Title: Homo sapiens Tetranectin (CLEC3B) (entries 1 to 183 of 366)

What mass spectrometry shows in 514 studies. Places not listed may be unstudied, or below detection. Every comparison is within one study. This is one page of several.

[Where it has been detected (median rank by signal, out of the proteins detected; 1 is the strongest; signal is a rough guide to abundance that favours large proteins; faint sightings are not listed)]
aortic valve | no. 77 of 3800 (1 study)
lymph node perfusate | no. 97 of 1500 (1 study)
articular cartilage | no. 160 of 3800 (2 studies, 130 to 190)
NP/inner annulus fibrosus | no. 93 of 990 (1 study)
nucleus pulposus | no. 86 of 830 (1 study)
cartilage | no. 76 of 620 (1 study)
aqueous humor | no. 96 of 740 (6 studies, 68 to 270)
outer annulus fibrosus | no. 140 of 1500 (1 study)
cerebrospinal fluid | no. 95 of 680 (34 studies, middle half 74 to 120)
synovial membrane | no. 320 of 7000 (1 study)
inner annulus fibrosus | no. 120 of 970 (1 study)
follicular fluid | no. 100 of 590 (2 studies, 84 to 120)
mitral valve | no. 220 of 3000 (1 study)
exhaled breath condensate (Homo sapiens with Mycobacterium tuberculosis) | no. 66 of 240 (1 study)
drain fluid | no. 170 of 1500 (1 study)
amniotic fluid | no. 220 of 1700 (2 studies, 190 to 240)
tooth dentine | no. 57 of 120 (1 study)
anus | no. 280 of 2600 (1 study)
muscle-tendon tissue | no. 310 of 3000 (1 study)
femoral artery | no. 340 of 3600 (1 study)
kidney perfusate | no. 100 of 310 (1 study)
urine | no. 160 of 730 (15 studies, middle half 130 to 240)
surgical drain fluid | no. 250 of 1700 (1 study)
OE19 cells | no. 350 of 3200 (1 study)
carotid atherosclerotic plaque | no. 340 of 3000 (2 studies, 290 to 390)
dermis | no. 290 of 1800 (2 studies, 230 to 340)
synovial fluid | no. 120 of 310 (3 studies, 110 to 160)
articular cartilage middle zone | no. 73 of 110 (1 study)
dentin | no. 77 of 120 (1 study)
skull bone marrow | no. 470 of 4300 (1 study)
coronary artery | no. 220 of 880 (1 study)
blood serum | no. 140 of 340 (31 studies, middle half 110 to 160)
blood plasma | no. 140 of 360 (61 studies, middle half 120 to 160)
vitreous humor | no. 180 of 600 (4 studies, 62 to 260)
seroma fluid | no. 110 of 210 (1 study)
bronchoalveolar lavage fluid | no. 290 of 1400 (4 studies, 240 to 500)
meninges | no. 460 of 3100 (1 study)
carotid artery | no. 300 of 1300 (2 studies, 230 to 370)
vertebral bone | no. 160 of 360 (1 study)
skin | no. 450 of 2900 (13 studies, middle half 280 to 780)
sonicate fluid | no. 380 of 1900 (2 studies, 310 to 460)
blood | no. 280 of 950 (1 study)
wound fluid | no. 260 of 750 (1 study)
abdominal aorta | no. 240 of 600 (1 study)
mural thrombus | no. 410 of 1700 (1 study)
vertebra bone marrow | no. 740 of 5400 (1 study)
blood plasma (Homo sapiens with Severe acute respiratory syndrome coronavirus 2) | no. 170 of 290 (1 study)
thoracic aorta | no. 850 of 6800 (1 study)
liver metastasis | no. 900 of 7000 (1 study)
left atrium | no. 800 of 5300 (1 study)
pancreatic tumor stroma | no. 480 of 1900 (1 study)
mammary gland | no. 350 of 950 (1 study)
exhaled breath condensate | no. 190 of 270 (1 study)
bronchoalveolar lavage fluid (Homo sapiens with Severe acute respiratory syndrome coronavirus 2) | no. 310 of 720 (1 study)
breast | no. 570 of 2300 (4 studies, 280 to 1600)
dermal interstitial fluid | no. 440 of 1300 (1 study)
WI-38 cells | no. 620 of 2500 (1 study)
subcutaneous adipose tissue | no. 700 of 3100 (4 studies, 270 to 1700)
gingival fibroblasts (Homo sapiens with Human alphaherpesvirus 1) | no. 910 of 5200 (1 study)
seminal vesicle | no. 540 of 1800 (1 study)
cardiac fibroblasts | no. 800 of 3900 (1 study)
infrarenal aorta | no. 620 of 2300 (1 study)
pancreatic stroma | no. 950 of 5300 (1 study)
arterial media | no. 340 of 670 (1 study)
pancreatic tumor | no. 960 of 5100 (4 studies, 800 to 1800)
urinary bladder | no. 930 of 4600 (1 study)
tear fluid | no. 760 of 3000 (5 studies, 670 to 830)
lymph node | no. 620 of 2000 (1 study)
skull | no. 910 of 4200 (2 studies, 710 to 1100)
gingival crevicular fluid | no. 440 of 880 (1 study)
ovary | no. 930 of 3600 (2 studies, 550 to 1300)
tear fluid and conjunctival cells | no. 510 of 1100 (1 study)
pelvis bone marrow | no. 1200 of 5500 (1 study)
kidney tubules | no. 1100 of 5000 (1 study)
hepatocyte spheroids | no. 1000 of 3700 (1 study)
saliva | no. 500 of 900 (2 studies, 360 to 640)
uterine fluid | no. 820 of 2400 (1 study)
heart | no. 1100 of 4200 (3 studies, 780 to 2600)
lung | no. 1200 of 4700 (7 studies, 580 to 3500)
uterosacral ligament | no. 510 of 870 (1 study)
dental pulp | no. 510 of 870 (1 study)
left atrial appendage | no. 820 of 2200 (1 study)
meibomian gland carcinoma cells | no. 1100 of 3800 (1 study)
visceral adipose tissue | no. 870 of 2300 (3 studies, 340 to 1500)
sural nerve | no. 560 of 920 (1 study)
nasal secretions | no. 700 of 1400 (1 study)
THP-1 cells (Homo sapiens with Semliki Forest virus) | no. 1300 of 4900 (1 study)
right atrial appendage | no. 1200 of 3900 (1 study)
trigeminal ganglion | no. 920 of 2300 (1 study)
gingival crevicular fluid (Homo sapiens with microbial community) | no. 960 of 2500 (1 study)
left ventricle | no. 1500 of 5600 (4 studies, 740 to 2100)
right atrium | no. 1500 of 5200 (2 studies, 950 to 2000)
adrenal gland | no. 1600 of 6300 (3 studies, 1500 to 2800)
foreskin fibroblasts | no. 2000 of 9000 (1 study)
colon | no. 1300 of 3500 (4 studies, 880 to 2200)
CD8+ T cells | no. 1100 of 2600 (1 study)
amnion | no. 980 of 2100 (1 study)
bile duct | no. 1500 of 4600 (1 study)
reticulocytes | no. 740 of 1200 (1 study)
sputum | no. 960 of 1900 (2 studies, 920 to 1000)
stratum corneum | no. 1300 of 3500 (1 study)
prostate | no. 1200 of 2500 (2 studies, 740 to 1600)
skin fibroblasts | no. 1800 of 6400 (2 studies, 1300 to 2400)
breast tumor | no. 1200 of 2600 (2 studies)
meningioma | no. 950 of 1600 (2 studies, 570 to 1300)
sperm | no. 1500 of 4000 (5 studies, 1400 to 5000)
colon submucosa/wall | no. 1300 of 3000 (1 study)
gingiva | no. 910 of 1400 (1 study)
bile | no. 1100 of 2000 (2 studies)
placenta barrier model | no. 2000 of 7000 (1 study)
myocardium | no. 1900 of 6000 (1 study)
cardiac organoids | no. 1500 of 3700 (1 study)
colon mucosa | no. 1500 of 3700 (4 studies, 1400 to 1600)
thyroid | no. 1100 of 1900 (1 study)
paraganglioma | no. 1500 of 3500 (1 study)
lung tumor | no. 1900 of 5700 (4 studies, 1700 to 3400)
pelvis | no. 1900 of 5400 (1 study)
placenta | no. 1300 of 2500 (1 study)
Huh7 cells (Homo sapiens with Poliovirus) | no. 1100 of 1800 (1 study)
kidney | no. 1300 of 2500 (4 studies, 540 to 2900)
fibroblastic foci | no. 1400 of 2700 (1 study)
tumor interstitial fluid | no. 1200 of 2200 (1 study)
low-density neutrophils | no. 1500 of 3100 (1 study)
thyroid gland | no. 1700 of 4100 (2 studies, 820 to 2600)
ECRF24 cells | no. 1500 of 3300 (1 study)
head and neck squamous cell carcinoma tumor | no. 2600 of 9200 (1 study)
skeletal muscle | no. 1500 of 3000 (7 studies, 1100 to 1900)
thrombus | no. 1300 of 2300 (1 study)
vertebra | no. 2200 of 5700 (1 study)
BJ-5ta cells | no. 2300 of 6400 (1 study)
ovarian tumor | no. 2500 of 7300 (3 studies, 1400 to 2800)
adrenal medulla | no. 1400 of 2400 (1 study)
intermediate monocytes | no. 1900 of 4100 (1 study)
iPSC-derived macrophages | no. 2200 of 5300 (1 study)
jejunal mucosa | no. 2400 of 6400 (1 study)
umbilical cord blood | no. 1400 of 2200 (1 study)
CD4+ T cells | no. 1600 of 2700 (1 study)
appendix | no. 1400 of 2000 (1 study)
colorectal tumor | no. 2000 of 4000 (3 studies, 1900 to 2300)
pancreatic neuroendocrine neoplasm | no. 2600 of 7000 (1 study)
tonsil | no. 1900 of 3600 (2 studies, 680 to 3000)
interventricular septum | no. 2300 of 5400 (1 study)
SW1990 cells | no. 2700 of 7000 (1 study)
temporal artery | no. 2100 of 4200 (1 study)
dermal fibroblasts | no. 2800 of 7100 (2 studies, 2500 to 3000)
A431 cells | no. 2200 of 4400 (1 study)
tumor | no. 2800 of 6200 (1 study)
ovarian carcinoma | no. 2300 of 4400 (1 study)
Huh7 cells (Homo sapiens with Severe acute respiratory syndrome coronavirus 2) | no. 2300 of 4200 (1 study)
heart left ventricle | no. 2900 of 6800 (2 studies, 2700 to 3100)
left ventricle myocardium | no. 1800 of 2700 (1 study)
pleura | no. 2700 of 5500 (1 study)
T cells | no. 2300 of 4000 (1 study)
medulloblastoma | no. 3000 of 7200 (1 study)
HK-2 cells (Homo sapiens with Severe acute respiratory syndrome coronavirus 2) | no. 2400 of 4300 (1 study)
kidney tubulointerstitium | no. 3000 of 6800 (1 study)
SK-N-SH cells (Homo sapiens with Severe acute respiratory syndrome coronavirus 2) | no. 2500 of 4600 (1 study)
exocrine pancreas parenchyma | no. 2800 of 5900 (1 study)
liver | no. 2500 of 4900 (12 studies, middle half 2100 to 2700)
NT2-D1 cells | no. 2500 of 4800 (1 study)
A1847 cells | no. 2400 of 4400 (1 study)
soleus muscle | no. 2500 of 4700 (2 studies, 1800 to 3300)
podocytes | no. 2000 of 2900 (1 study)
PC-3 cells | no. 2800 of 5500 (2 studies, 2100 to 3500)
pancreatic tumor epithelium | no. 2100 of 3200 (1 study)
melanoma | no. 2900 of 6100 (2 studies, 2400 to 3500)
ileum | no. 2200 of 3500 (1 study)
AC16 cells (Homo sapiens with Severe acute respiratory syndrome coronavirus 2) | no. 2500 of 4400 (1 study)
oral squamous cell carcinoma | no. 2600 of 4600 (1 study)
HL-60 cells | no. 3000 of 5700 (1 study)
HUVEC | no. 3200 of 6500 (3 studies, 1800 to 5800)
esophagus | no. 3100 of 5900 (2 studies, 3100 to 3200)
THP-1 macrophages (Homo sapiens with Vaccinia virus) | no. 3400 of 7200 (1 study)
peripheral blood mononuclear cells | no. 3200 of 6300 (2 studies, 3200 to 3300)
occipital artery | no. 2600 of 4200 (1 study)
AsPC-1 cells | no. 3400 of 6700 (1 study)
endothelial cells | no. 2800 of 4300 (1 study)
kidney cortex | no. 3400 of 6200 (1 study)
Huh7 cells | no. 4200 of 9000 (2 studies, 3800 to 4600)
mammary xenograft tumor (Homo sapiens with Mus musculus) | no. 4000 of 8100 (1 study)
U251 cells | no. 3400 of 5400 (1 study)
dermal lymphatic endothelial cells | no. 3100 of 4600 (1 study)
white matter | no. 3800 of 6900 (1 study)